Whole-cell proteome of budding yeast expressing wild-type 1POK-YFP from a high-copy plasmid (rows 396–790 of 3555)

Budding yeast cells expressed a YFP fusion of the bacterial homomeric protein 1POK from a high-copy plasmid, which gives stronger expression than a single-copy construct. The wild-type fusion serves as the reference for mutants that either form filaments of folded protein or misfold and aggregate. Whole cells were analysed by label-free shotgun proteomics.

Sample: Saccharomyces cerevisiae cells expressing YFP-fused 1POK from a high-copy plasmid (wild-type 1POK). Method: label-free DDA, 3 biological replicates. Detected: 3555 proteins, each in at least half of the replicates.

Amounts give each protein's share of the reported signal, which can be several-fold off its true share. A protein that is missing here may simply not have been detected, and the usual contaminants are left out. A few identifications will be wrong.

| Rank | Gene | Description | Share (%) |
| --- | --- | --- | --- |
| 396 | RPN12 | 26S proteasome regulatory subunit RPN12 | 0.051 |
| 397 | YHB1 | Flavohemoprotein | 0.05 |
| 398 | SAM1 | S-adenosylmethionine synthase 1 | 0.05 |
| 399 | ARA1 | D-arabinose dehydrogenase [NAD(P)+] heavy chain | 0.05 |
| 400 | CHA1 | Catabolic L-serine/threonine dehydratase | 0.05 |
| 401 | WRS1 | Tryptophan--tRNA ligase, cytoplasmic | 0.049 |
| 402 | RAD23 | UV excision repair protein RAD23 | 0.049 |
| 403 | FES1 | Hsp70 nucleotide exchange factor FES1 | 0.049 |
| 404 | YPR1 | Aldehyde reductase YPR1 | 0.049 |
| 405 | SMT3 | Ubiquitin-like protein SMT3 | 0.049 |
| 406 | TIF5 | Eukaryotic translation initiation factor 5 | 0.048 |
| 407 | CSE1 | Importin alpha re-exporter | 0.048 |
| 408 | CBR1 | NADH-cytochrome b5 reductase 1 | 0.048 |
| 409 | YGR130C | Uncharacterized protein YGR130C | 0.048 |
| 410 | CRN1 | Coronin-like protein | 0.048 |
| 411 | IDH1 | Isocitrate dehydrogenase [NAD] subunit 1, mitochondrial | 0.047 |
| 412 | BBC1 | Myosin tail region-interacting protein MTI1 | 0.047 |
| 413 | KAP95 | Importin subunit beta-1 | 0.047 |
| 414 | DUR1,2 | Urea amidolyase | 0.047 |
| 415 | YMR099C | Glucose-6-phosphate 1-epimerase | 0.047 |
| 416 | PSE1 | Importin subunit beta-3 | 0.046 |
| 417 | USO1 | Intracellular protein transport protein USO1 | 0.046 |
| 418 | RPT6 | 26S proteasome regulatory subunit 8 homolog | 0.046 |
| 419 | SFM1 | Protein arginine N-methyltransferase SFM1 | 0.046 |
| 420 | PEP4 | Saccharopepsin | 0.046 |
| 421 | SUI3 | Eukaryotic translation initiation factor 2 subunit beta | 0.046 |
| 422 | CCT5 | T-complex protein 1 subunit epsilon | 0.046 |
| 423 | YIP3 | Prenylated Rab acceptor 1 | 0.046 |
| 424 | CDC3 | Cell division control protein 3 | 0.045 |
| 425 | PHB1 | Prohibitin-1 | 0.045 |
| 426 | EXG1 | Glucan 1,3-beta-glucosidase I/II | 0.045 |
| 427 | SEC24 | Protein transport protein SEC24 | 0.045 |
| 428 | SPT5 | Transcription elongation factor SPT5 | 0.045 |
| 429 | MGE1 | GrpE protein homolog, mitochondrial | 0.045 |
| 430 | SSA4 | Heat shock protein SSA4 | 0.044 |
| 431 | MYO2 | Myosin-2 | 0.044 |
| 432 | RPL15A | Large ribosomal subunit protein eL15A | 0.044 |
| 433 | NUM1 | Nuclear migration protein NUM1 | 0.044 |
| 434 | RPA135 | DNA-directed RNA polymerase I subunit RPA135 | 0.044 |
| 435 | YPL225W | Protein PBDC1 homolog | 0.044 |
| 436 | NAT1 | N-terminal acetyltransferase A complex subunit NAT1 | 0.044 |
| 437 | SEC18 | Vesicular-fusion protein SEC18 | 0.044 |
| 438 | ARP3 | Actin-related protein 3 | 0.043 |
| 439 | PIM1 | Lon protease homolog, mitochondrial | 0.043 |
| 440 | APE3 | Aminopeptidase Y | 0.043 |
| 441 | GCV3 | Glycine cleavage system H protein, mitochondrial | 0.043 |
| 442 | RPT5 | 26S proteasome regulatory subunit 6A | 0.043 |
| 443 | HSP78 | Heat shock protein 78, mitochondrial | 0.043 |
| 444 | RPS28B | Small ribosomal subunit protein eS28B | 0.043 |
| 445 | ARO9 | Aromatic amino acid aminotransferase 2 | 0.043 |
| 446 | NOP7 | Pescadillo homolog | 0.043 |
| 447 | LYS9 | Saccharopine dehydrogenase [NADP(+), L-glutamate-forming] | 0.042 |
| 448 | LSC2 | Succinate--CoA ligase [ADP-forming] subunit beta, mitochondrial | 0.042 |
| 449 | ARO4 | Phospho-2-dehydro-3-deoxyheptonate aldolase, tyrosine-inhibited | 0.042 |
| 450 | ADE2 | Phosphoribosylaminoimidazole carboxylase | 0.042 |
| 451 | PUP2 | Proteasome subunit alpha type-5 | 0.042 |
| 452 | TRP3 | Multifunctional tryptophan biosynthesis protein | 0.042 |
| 453 | SLA2 | Protein SLA2 | 0.042 |
| 454 | PRE9 | Proteasome subunit alpha type-3 | 0.042 |
| 455 | NAP1 | Nucleosome assembly protein | 0.042 |
| 456 | STO1 | Nuclear cap-binding protein complex subunit 1 | 0.042 |
| 457 | MLP1 | Protein MLP1 | 0.042 |
| 458 | RNR1 | Ribonucleoside-diphosphate reductase large chain 1 | 0.042 |
| 459 | YLR179C | Uncharacterized protein YLR179C | 0.041 |
| 460 | LAP3 | Cysteine proteinase 1, mitochondrial | 0.041 |
| 461 | VPS13 | Intermembrane lipid transfer protein VPS13 | 0.041 |
| 462 | GCV2 | Glycine dehydrogenase (decarboxylating), mitochondrial | 0.041 |
| 463 | KRE33 | RNA cytidine acetyltransferase | 0.041 |
| 464 | PRX1 | Peroxiredoxin PRX1, mitochondrial | 0.041 |
| 465 | SPA2 | Protein SPA2 | 0.041 |
| 466 | SCS2 | Vesicle-associated membrane protein-associated protein SCS2 | 0.041 |
| 467 | ZPR1 | Zinc finger chaperone ZPR1 | 0.041 |
| 468 | SEC16 | COPII coat assembly protein SEC16 | 0.041 |
| 469 | RVS161 | Reduced viability upon starvation protein 161 | 0.04 |
| 470 | COP1 | Coatomer subunit alpha | 0.04 |
| 471 | RVB1 | RuvB-like protein 1 | 0.04 |
| 472 | URB1 | Nucleolar pre-ribosomal-associated protein 1 | 0.04 |
| 473 | FUM1 | Fumarate hydratase, mitochondrial | 0.04 |
| 474 | CDC37 | Hsp90 co-chaperone Cdc37 | 0.04 |
| 475 | ERG6 | Sterol 24-C-methyltransferase ERG6 | 0.04 |
| 476 | TPS2 | Trehalose-phosphatase | 0.04 |
| 477 | AIM9 | Altered inheritance of mitochondria protein 9, mitochondrial | 0.04 |
| 478 | RPT2 | 26S proteasome regulatory subunit 4 homolog | 0.04 |
| 479 | PAN5 | 2-dehydropantoate 2-reductase | 0.04 |
| 480 | YMR027W | Damage-control phosphatase YMR027W | 0.039 |
| 481 | RPL36B | Large ribosomal subunit protein eL36B | 0.039 |
| 482 | ARX1 | Probable metalloprotease ARX1 | 0.039 |
| 483 | POB3 | FACT complex subunit POB3 | 0.039 |
| 484 | YKT6 | Synaptobrevin homolog YKT6 | 0.039 |
| 485 | OXP1 | 5-oxoprolinase | 0.039 |
| 486 | UTP22 | U3 small nucleolar RNA-associated protein 22 | 0.039 |
| 487 | URA5 | Orotate phosphoribosyltransferase 1 | 0.039 |
| 488 | TMA108 | Protein TMA108 | 0.039 |
| 489 | ARG1 | Argininosuccinate synthase | 0.039 |
| 490 | YOL098C | Uncharacterized protein YOL098C | 0.039 |
| 491 | IDH2 | Isocitrate dehydrogenase [NAD] subunit 2, mitochondrial | 0.039 |
| 492 | MNP1 | Large ribosomal subunit protein bL12m | 0.038 |
| 493 | SBP1 | Single-stranded nucleic acid-binding protein | 0.038 |
| 494 | CUB1 | Cu(2+) suppressing and bleomycin sensitive protein 1 | 0.038 |
| 495 | AHA1 | Hsp90 co-chaperone AHA1 | 0.038 |
| 496 | RNR2 | Ribonucleoside-diphosphate reductase small chain 1 | 0.038 |
| 497 | RPP2A | Large ribosomal subunit protein P2A | 0.038 |
| 498 | EMW1 | Essential for maintenance of the cell wall protein 1 | 0.038 |
| 499 | HAS1 | ATP-dependent RNA helicase HAS1 | 0.038 |
| 500 | SRP1 | Importin subunit alpha | 0.038 |
| 501 | GLN1 | Glutamine synthetase | 0.037 |
| 502 | CDC39 | General negative regulator of transcription subunit 1 | 0.037 |
| 503 | NUP133 | Nucleoporin NUP133 | 0.037 |
| 504 | RPL37A | Large ribosomal subunit protein eL37A | 0.037 |
| 505 | FSH1 | Family of serine hydrolases 1 | 0.037 |
| 506 | NUG1 | Nuclear GTP-binding protein NUG1 | 0.037 |
| 507 | MVD1 | Diphosphomevalonate decarboxylase | 0.037 |
| 508 | SOL3 | 6-phosphogluconolactonase 3 | 0.037 |
| 509 | SSS1 | Protein transport protein SSS1 | 0.037 |
| 510 | EMI2 | Putative glucokinase-2 | 0.037 |
| 511 | PRS3 | Ribose-phosphate pyrophosphokinase 3 | 0.037 |
| 512 | VMA6 | V-type proton ATPase subunit d | 0.036 |
| 513 | VIP1 | Inositol hexakisphosphate and diphosphoinositol-pentakisphosphate kinase | 0.036 |
| 514 | YCP4 | Flavoprotein-like protein YCP4 | 0.036 |
| 515 | QRI1 | UDP-N-acetylglucosamine pyrophosphorylase | 0.036 |
| 516 | PHB2 | Prohibitin-2 | 0.036 |
| 517 | ETR1 | Enoyl-[acyl-carrier-protein] reductase, mitochondrial | 0.036 |
| 518 | DHH1 | ATP-dependent RNA helicase DHH1 | 0.036 |
| 519 | PAN1 | Actin cytoskeleton-regulatory complex protein PAN1 | 0.036 |
| 520 | DNM1 | Dynamin-related protein DNM1 | 0.036 |
| 521 | RTN1 | Reticulon-like protein 1 | 0.036 |
| 522 | SEC4 | Ras-related protein SEC4 | 0.036 |
| 523 | YPT1 | GTP-binding protein YPT1 | 0.036 |
| 524 | RPL8A | Large ribosomal subunit protein eL8A | 0.036 |
| 525 | SSD1 | Protein SSD1 | 0.036 |
| 526 | DPH5 | Diphthine methyl ester synthase | 0.036 |
| 527 | RPO26 | DNA-directed RNA polymerases I, II, and III subunit RPABC2 | 0.036 |
| 528 | ENP1 | Essential nuclear protein 1 | 0.035 |
| 529 | RPN3 | 26S proteasome regulatory subunit RPN3 | 0.035 |
| 530 | GCS1 | ADP-ribosylation factor GTPase-activating protein GCS1 | 0.035 |
| 531 | GET4 | Golgi to ER traffic protein 4 | 0.035 |
| 532 | TOM1 | E3 ubiquitin-protein ligase TOM1 | 0.035 |
| 533 | NHP2 | H/ACA ribonucleoprotein complex subunit NHP2 | 0.035 |
| 534 | GLR1 | Glutathione reductase | 0.035 |
| 535 | YMR315W | Uncharacterized protein YMR315W | 0.035 |
| 536 | NOP2 | 25S rRNA (cytosine(2870)-C(5))-methyltransferase | 0.035 |
| 537 | PRD1 | Saccharolysin | 0.035 |
| 538 | PWP1 | Periodic tryptophan protein 1 | 0.035 |
| 539 | CKA2 | Casein kinase II subunit alpha' | 0.034 |
| 540 | ARG5,6 | Protein ARG5,6, mitochondrial | 0.034 |
| 541 | NMA111 | Pro-apoptotic serine protease NMA111 | 0.034 |
| 542 | SHB17 | Sedoheptulose 1,7-bisphosphatase | 0.034 |
| 543 | TIM44 | Mitochondrial import inner membrane translocase subunit TIM44 | 0.034 |
| 544 | TPA1 | Prolyl 3,4-dihydroxylase TPA1 | 0.034 |
| 545 | EGD1 | Nascent polypeptide-associated complex subunit beta-1 | 0.034 |
| 546 | IDI1 | Isopentenyl-diphosphate delta-isomerase | 0.034 |
| 547 | ARC35 | Actin-related protein 2/3 complex subunit 2 | 0.034 |
| 548 | FAA4 | Long-chain-fatty-acid--CoA ligase 4 | 0.034 |
| 549 | OST1 | Dolichyl-diphosphooligosaccharide--protein glycosyltransferase subunit 1 | 0.034 |
| 550 | RPS15 | Small ribosomal subunit protein uS19 | 0.034 |
| 551 | GRX2 | Glutaredoxin-2 | 0.034 |
| 552 | YPT52 | GTP-binding protein YPT52 | 0.034 |
| 553 | NIF3 | NGG1-interacting factor 3 | 0.034 |
| 554 | PRS5 | Ribose-phosphate pyrophosphokinase 5 | 0.034 |
| 555 | FKS1 | 1,3-beta-glucan synthase component FKS1 | 0.033 |
| 556 | NDE1 | External NADH-ubiquinone oxidoreductase 1, mitochondrial | 0.033 |
| 557 | RBG1 | Ribosome-interacting GTPase 1 | 0.033 |
| 558 | PUF6 | Pumilio homology domain family member 6 | 0.033 |
| 559 | NUP2 | Nucleoporin NUP2 | 0.033 |
| 560 | GCD6 | Translation initiation factor eIF2B subunit epsilon | 0.033 |
| 561 | ARP2 | Actin-related protein 2 | 0.033 |
| 562 | CDC12 | Cell division control protein 12 | 0.033 |
| 563 | NUP159 | Nucleoporin NUP159 | 0.033 |
| 564 | RPL4A | Large ribosomal subunit protein uL4A | 0.033 |
| 565 | HEM15 | Ferrochelatase, mitochondrial | 0.033 |
| 566 | AAP1 | Alanine/arginine aminopeptidase | 0.033 |
| 567 | SRP54 | Signal recognition particle subunit SRP54 | 0.033 |
| 568 | GSY2 | Glycogen [starch] synthase isoform 2 | 0.033 |
| 569 | YPR127W | Putative pyridoxal reductase | 0.032 |
| 570 | TUP1 | General transcriptional corepressor TUP1 | 0.032 |
| 571 | SSE2 | Heat shock protein homolog SSE2 | 0.032 |
| 572 | ARO7 | Chorismate mutase | 0.032 |
| 573 | TUF1 | Elongation factor Tu, mitochondrial | 0.032 |
| 574 | ERG1 | Squalene epoxidase ERG1 | 0.032 |
| 575 | YER156C | MYG1 protein YER156C | 0.032 |
| 576 | GLC7 | Serine/threonine-protein phosphatase PP1-2 | 0.032 |
| 577 | ADH6 | NADP-dependent alcohol dehydrogenase 6 | 0.032 |
| 578 | BEM2 | GTPase-activating protein BEM2/IPL2 | 0.032 |
| 579 | TPS3 | Trehalose synthase complex regulatory subunit TPS3 | 0.032 |
| 580 | EHT1 | Medium-chain fatty acid ethyl ester synthase/esterase 2 | 0.032 |
| 581 | MTC1 | Maintenance of telomere capping protein 1 | 0.032 |
| 582 | SRO9 | RNA-binding protein SRO9 | 0.032 |
| 583 | SEC63 | Protein translocation protein SEC63 | 0.032 |
| 584 | MCM5 | Minichromosome maintenance protein 5 | 0.032 |
| 585 | ARO2 | Chorismate synthase ARO2 | 0.031 |
| 586 | CIC1 | Proteasome-interacting protein CIC1 | 0.031 |
| 587 | PFY1 | Profilin | 0.031 |
| 588 | PYP1 | Polyol phosphate phosphatase PYP1 | 0.031 |
| 589 | YPT7 | Ypt/Rab-type GTPase YPT7 | 0.031 |
| 590 | GPD1 | Glycerol-3-phosphate dehydrogenase [NAD(+)] 1 | 0.031 |
| 591 | PRO1 | Glutamate 5-kinase | 0.031 |
| 592 | RFA1 | Replication factor A protein 1 | 0.031 |
| 593 | URA6 | Uridylate kinase | 0.031 |
| 594 | YNL134C | Uncharacterized protein YNL134C | 0.031 |
| 595 | PUP3 | Proteasome subunit beta type-3 | 0.031 |
| 596 | SLY1 | Protein SLY1 | 0.031 |
| 597 | DBP3 | ATP-dependent RNA helicase DBP3 | 0.031 |
| 598 | VPS4 | Vacuolar protein sorting-associated protein 4 | 0.031 |
| 599 | RPS21B | Small ribosomal subunit protein eS21B | 0.031 |
| 600 | SEY1 | Protein SEY1 | 0.031 |
| 601 | MDM38 | Mitochondrial distribution and morphology protein 38 | 0.03 |
| 602 | RIA1 | Ribosome assembly protein 1 | 0.03 |
| 603 | DIS3 | Exosome complex exonuclease DIS3 | 0.03 |
| 604 | GSF2 | Glucose-signaling factor 2 | 0.03 |
| 605 | GDI1 | Rab GDP-dissociation inhibitor | 0.03 |
| 606 | RDL1 | Thiosulfate:glutathione sulfurtransferase | 0.03 |
| 607 | TPD3 | Protein phosphatase PP2A regulatory subunit A | 0.03 |
| 608 | YRA1 | RNA annealing protein YRA1 | 0.03 |
| 609 | IRC24 | Benzil reductase ((S)-benzoin forming) IRC24 | 0.03 |
| 610 | RIB3 | 3,4-dihydroxy-2-butanone 4-phosphate synthase | 0.03 |
| 611 | GBP2 | Serine/arginine (SR)-type shuttling mRNA binding protein GBP2 | 0.03 |
| 612 | ABP140 | tRNA(Thr) (cytosine(32)-N(3))-methyltransferase | 0.03 |
| 613 | PUT2 | Delta-1-pyrroline-5-carboxylate dehydrogenase, mitochondrial | 0.03 |
| 614 | CDC53 | Cell division control protein 53 | 0.03 |
| 615 | GPD2 | Glycerol-3-phosphate dehydrogenase [NAD(+)] 2, mitochondrial | 0.03 |
| 616 | ERG2 | C-8 sterol isomerase ERG2 | 0.03 |
| 617 | CRP1 | Cruciform DNA-recognizing protein 1 | 0.03 |
| 618 | YKR018C | IML2-like protein YKR018C | 0.03 |
| 619 | ERG27 | 3-keto-steroid reductase ERG27 | 0.03 |
| 620 | SEC17 | Alpha-soluble NSF attachment protein | 0.03 |
| 621 | ZPS1 | Protein ZPS1 | 0.03 |
| 622 | PST2 | Protoplast secreted protein 2 | 0.029 |
| 623 | RVS167 | Reduced viability upon starvation protein 167 | 0.029 |
| 624 | CCP1 | Cytochrome c peroxidase, mitochondrial | 0.029 |
| 625 | YNR034W-A | Uncharacterized protein YNR034W-A | 0.029 |
| 626 | LHP1 | La protein homolog | 0.029 |
| 627 | KTR1 | Alpha-1,2 mannosyltransferase KTR1 | 0.029 |
| 628 | VAC8 | Vacuolar protein 8 | 0.029 |
| 629 | NUP192 | Nucleoporin NUP192 | 0.029 |
| 630 | CAP1 | F-actin-capping protein subunit alpha | 0.029 |
| 631 | MAP2 | Methionine aminopeptidase 2 | 0.029 |
| 632 | SEC61 | Protein transport protein SEC61 | 0.029 |
| 633 | TIM50 | Mitochondrial import inner membrane translocase subunit TIM50 | 0.029 |
| 634 | YAR1 | Ankyrin repeat-containing protein YAR1 | 0.029 |
| 635 | CIT1 | Citrate synthase, mitochondrial | 0.029 |
| 636 | PRE6 | Proteasome subunit alpha type-4 | 0.029 |
| 637 | THO1 | Protein THO1 | 0.029 |
| 638 | TIF35 | Eukaryotic translation initiation factor 3 subunit G | 0.029 |
| 639 | YBL036C | Pyridoxal phosphate homeostasis protein | 0.029 |
| 640 | ARC15 | Actin-related protein 2/3 complex subunit 5 | 0.029 |
| 641 | RPT4 | 26S proteasome subunit RPT4 | 0.029 |
| 642 | UTP20 | U3 small nucleolar RNA-associated protein 20 | 0.029 |
| 643 | PDX1 | Pyruvate dehydrogenase complex protein X component, mitochondrial | 0.028 |
| 644 | SRP68 | Signal recognition particle subunit SRP68 | 0.028 |
| 645 | CHS5 | Chitin biosynthesis protein CHS5 | 0.028 |
| 646 | HCH1 | Hsp90 co-chaperone HCH1 | 0.028 |
| 647 | SYP1 | Suppressor of yeast profilin deletion | 0.028 |
| 648 | CCS1 | Superoxide dismutase 1 copper chaperone | 0.028 |
| 649 | YNR021W | UPF0674 endoplasmic reticulum membrane protein YNR021W | 0.028 |
| 650 | NOG2 | Nucleolar GTP-binding protein 2 | 0.028 |
| 651 | RPS21A | Small ribosomal subunit protein eS21A | 0.028 |
| 652 | VMA8 | V-type proton ATPase subunit D | 0.028 |
| 653 | UBP2 | Ubiquitin carboxyl-terminal hydrolase 2 | 0.028 |
| 654 | TUB1 | Tubulin alpha-1 chain | 0.028 |
| 655 | GTT1 | Glutathione S-transferase 1 | 0.028 |
| 656 | ERV25 | Endoplasmic reticulum vesicle protein 25 | 0.028 |
| 657 | HTA1 | Histone H2A.1 | 0.028 |
| 658 | MCR1 | NADH-cytochrome b5 reductase 2 | 0.028 |
| 659 | ARO3 | Phospho-2-dehydro-3-deoxyheptonate aldolase, phenylalanine-inhibited | 0.028 |
| 660 | DLD3 | D-2-hydroxyglutarate--pyruvate transhydrogenase DLD3 | 0.028 |
| 661 | MCM4 | DNA replication licensing factor MCM4 | 0.027 |
| 662 | MTR4 | ATP-dependent RNA helicase DOB1 | 0.027 |
| 663 | WBP1 | Dolichyl-diphosphooligosaccharide--protein glycosyltransferase subunit WBP1 | 0.027 |
| 664 | TPM2 | Tropomyosin-2 | 0.027 |
| 665 | ERG26 | Sterol-4-alpha-carboxylate 3-dehydrogenase ERG26, decarboxylating | 0.027 |
| 666 | ENT3 | Epsin-3 | 0.027 |
| 667 | RSC8 | Chromatin structure-remodeling complex protein RSC8 | 0.027 |
| 668 | STE23 | A-factor-processing enzyme | 0.027 |
| 669 | CDC28 | Cyclin-dependent kinase 1 | 0.027 |
| 670 | HAM1 | Inosine triphosphate pyrophosphatase | 0.027 |
| 671 | NTH1 | Cytosolic neutral trehalase | 0.027 |
| 672 | ERP1 | Protein ERP1 | 0.027 |
| 673 | DEF1 | RNA polymerase II degradation factor 1 | 0.027 |
| 674 | GEA2 | ARF guanine-nucleotide exchange factor 2 | 0.027 |
| 675 | GLC3 | 1,4-alpha-glucan-branching enzyme | 0.027 |
| 676 | HMO1 | High mobility group protein 1 | 0.027 |
| 677 | PYC2 | Pyruvate carboxylase 2 | 0.027 |
| 678 | CSR1 | Phosphatidylinositol transfer protein CSR1 | 0.027 |
| 679 | RPL34B | Large ribosomal subunit protein eL34B | 0.027 |
| 680 | YMR196W | Uncharacterized protein YMR196W | 0.027 |
| 681 | COX6 | Cytochrome c oxidase subunit 6, mitochondrial | 0.027 |
| 682 | RHO3 | GTP-binding protein RHO3 | 0.026 |
| 683 | RPL7B | Large ribosomal subunit protein uL30B | 0.026 |
| 684 | HEK2 | Heterogeneous nuclear rnp K-like protein 2 | 0.026 |
| 685 | SEC28 | Coatomer subunit epsilon | 0.026 |
| 686 | YGR054W | Eukaryotic translation initiation factor 2A | 0.026 |
| 687 | NSP1 | Nucleoporin NSP1 | 0.026 |
| 688 | MRT4 | Ribosome assembly factor MRT4 | 0.026 |
| 689 | CBF5 | H/ACA ribonucleoprotein complex subunit CBF5 | 0.026 |
| 690 | MAE1 | NAD-dependent malic enzyme, mitochondrial | 0.026 |
| 691 | UBP6 | Ubiquitin carboxyl-terminal hydrolase 6 | 0.026 |
| 692 | CAR1 | Arginase | 0.026 |
| 693 | PCS60 | Oxalate--CoA ligase | 0.026 |
| 694 | PET10 | Protein PET10 | 0.026 |
| 695 | SOD2 | Superoxide dismutase [Mn], mitochondrial | 0.026 |
| 696 | PGA3 | Plasma membrane-associated coenzyme Q6 reductase PGA3 | 0.026 |
| 697 | RRP3 | ATP-dependent rRNA helicase RRP3 | 0.026 |
| 698 | MAS2 | Mitochondrial-processing peptidase subunit alpha | 0.026 |
| 699 | DOA1 | Protein DOA1 | 0.026 |
| 700 | ILV6 | Acetolactate synthase small subunit, mitochondrial | 0.026 |
| 701 | PRE10 | Probable proteasome subunit alpha type-7 | 0.026 |
| 702 | KEL1 | Kelch repeat-containing protein 1 | 0.026 |
| 703 | EFM5 | Protein-lysine N-methyltransferase EFM5 | 0.026 |
| 704 | EMC2 | ER membrane protein complex subunit 2 | 0.025 |
| 705 | ARI1 | NADPH-dependent aldehyde reductase ARI1 | 0.025 |
| 706 | YFR016C | Uncharacterized protein YFR016C | 0.025 |
| 707 | RIX7 | Ribosome biogenesis ATPase RIX7 | 0.025 |
| 708 | MYO5 | Myosin-5 | 0.025 |
| 709 | DPL1 | Sphingosine-1-phosphate lyase | 0.025 |
| 710 | ACB1 | Acyl-CoA-binding protein | 0.025 |
| 711 | FPR3 | Peptidyl-prolyl cis-trans isomerase | 0.025 |
| 712 | LAP2 | Leucine aminopeptidase 2 | 0.025 |
| 713 | HOM3 | Aspartokinase | 0.025 |
| 714 | VTI1 | t-SNARE VTI1 | 0.025 |
| 715 | DCP2 | m7GpppN-mRNA hydrolase | 0.025 |
| 716 | NFS1 | Cysteine desulfurase, mitochondrial | 0.025 |
| 717 | CYC8 | General transcriptional corepressor CYC8 | 0.025 |
| 718 | TRM1 | tRNA (guanine(26)-N(2))-dimethyltransferase, mitochondrial | 0.025 |
| 719 | BCY1 | cAMP-dependent protein kinase regulatory subunit | 0.025 |
| 720 | AFG2 | ATPase family gene 2 protein | 0.025 |
| 721 | UGA1 | 4-aminobutyrate aminotransferase | 0.025 |
| 722 | MAP1 | Methionine aminopeptidase 1 | 0.025 |
| 723 | AMD1 | AMP deaminase | 0.025 |
| 724 | PUS7 | Multisubstrate pseudouridine synthase 7 | 0.024 |
| 725 | YKL033W-A | Probable pseudouridine-5'-phosphatase YKL033W-A | 0.024 |
| 726 | HGH1 | Protein HGH1 | 0.024 |
| 727 | RPN8 | 26S proteasome regulatory subunit RPN8 | 0.024 |
| 728 | SLA1 | Actin cytoskeleton-regulatory complex protein SLA1 | 0.024 |
| 729 | OAC1 | Mitochondrial oxaloacetate transport protein | 0.024 |
| 730 | ELP3 | Elongator complex protein 3 | 0.024 |
| 731 | PRO3 | Pyrroline-5-carboxylate reductase | 0.024 |
| 732 | GPP2 | Glycerol-1-phosphate phosphohydrolase 2 | 0.024 |
| 733 | TIF11 | Eukaryotic translation initiation factor 1A | 0.024 |
| 734 | TIF4631 | Eukaryotic initiation factor 4F subunit p150 | 0.024 |
| 735 | SHS1 | Seventh homolog of septin 1 | 0.024 |
| 736 | NUP170 | Nucleoporin NUP170 | 0.024 |
| 737 | GLO3 | ADP-ribosylation factor GTPase-activating protein GLO3 | 0.024 |
| 738 | YSA1 | ADP-ribose pyrophosphatase | 0.024 |
| 739 | RET2 | Coatomer subunit delta | 0.024 |
| 740 | NAN1 | NET1-associated nuclear protein 1 | 0.024 |
| 741 | TMA22 | Translation machinery-associated protein 22 | 0.024 |
| 742 | TRM3 | tRNA (guanosine(18)-2'-O)-methyltransferase | 0.024 |
| 743 | NMD5 | Nonsense-mediated mRNA decay protein 5 | 0.024 |
| 744 | RPL33A | Large ribosomal subunit protein eL33A | 0.024 |
| 745 | DBP9 | ATP-dependent RNA helicase DBP9 | 0.024 |
| 746 | URA4 | Dihydroorotase | 0.024 |
| 747 | NUP60 | Nucleoporin NUP60 | 0.024 |
| 748 | SDS22 | Protein phosphatase 1 regulatory subunit SDS22 | 0.024 |
| 749 | BFR2 | Protein BFR2 | 0.024 |
| 750 | GCV1 | Aminomethyltransferase, mitochondrial | 0.024 |
| 751 | FSF1 | Sideroflexin FSF1 | 0.024 |
| 752 | ADE4 | Amidophosphoribosyltransferase | 0.024 |
| 753 | CDC10 | Cell division control protein 10 | 0.024 |
| 754 | TCB2 | Tricalbin-2 | 0.023 |
| 755 | LSG1 | Large subunit GTPase 1 | 0.023 |
| 756 | MPP10 | U3 small nucleolar RNA-associated protein MPP10 | 0.023 |
| 757 | PEP1 | Vacuolar protein sorting/targeting protein VPS10 | 0.023 |
| 758 | CKI1 | Choline kinase | 0.023 |
| 759 | APE1 | Vacuolar aminopeptidase 1 | 0.023 |
| 760 | TDH2 | Glyceraldehyde-3-phosphate dehydrogenase 2 | 0.023 |
| 761 | RIB4 | 6,7-dimethyl-8-ribityllumazine synthase | 0.023 |
| 762 | YBT1 | ATP-dependent bile acid permease | 0.023 |
| 763 | SNF4 | 5'-AMP-activated protein kinase subunit gamma | 0.023 |
| 764 | PDX3 | Pyridoxamine 5'-phosphate oxidase | 0.023 |
| 765 | NOG1 | Nucleolar GTP-binding protein 1 | 0.023 |
| 766 | SHP1 | UBX domain-containing protein 1 | 0.023 |
| 767 | HFD1 | Fatty aldehyde dehydrogenase HFD1 | 0.023 |
| 768 | INP53 | Polyphosphatidylinositol phosphatase INP53 | 0.023 |
| 769 | TCB1 | Tricalbin-1 | 0.023 |
| 770 | NIT3 | Omega-amidase NIT3 | 0.023 |
| 771 | APL5 | AP-3 complex subunit delta | 0.023 |
| 772 | MSC7 | Putative aldehyde dehydrogenase-like protein YHR039C | 0.022 |
| 773 | VMA10 | V-type proton ATPase subunit G | 0.022 |
| 774 | MCK1 | Protein kinase MCK1 | 0.022 |
| 775 | GGC1 | Mitochondrial GTP/GDP carrier protein 1 | 0.022 |
| 776 | HYR1 | Glutathione peroxidase-like peroxiredoxin HYR1 | 0.022 |
| 777 | LYS21 | Homocitrate synthase, mitochondrial | 0.022 |
| 778 | TAF6 | SAGA complex/transcription factor TFIID complex subunit TAF6 | 0.022 |
| 779 | PRE8 | Proteasome subunit alpha type-2 | 0.022 |
| 780 | MTD1 | Methylenetetrahydrofolate dehydrogenase [NAD(+)] | 0.022 |
| 781 | ERB1 | Ribosome biogenesis protein ERB1 | 0.022 |
| 782 | ISW1 | ISWI chromatin-remodeling complex ATPase ISW1 | 0.022 |
| 783 | MDM20 | N-terminal acetyltransferase B complex subunit MDM20 | 0.022 |
| 784 | GCD7 | Translation initiation factor eIF2B subunit beta | 0.022 |
| 785 | KAP104 | Importin subunit beta-2 | 0.022 |
| 786 | SHE10 | Outer spore wall assembly protein SHE10 | 0.022 |
| 787 | TUM1 | Thiosulfate sulfurtransferase TUM1 | 0.022 |
| 788 | SKP1 | Suppressor of kinetochore protein 1 | 0.022 |
| 789 | TOP2 | DNA topoisomerase 2 | 0.022 |
| 790 | UFD2 | E4 ubiquitin-protein ligase UFD2 | 0.022 |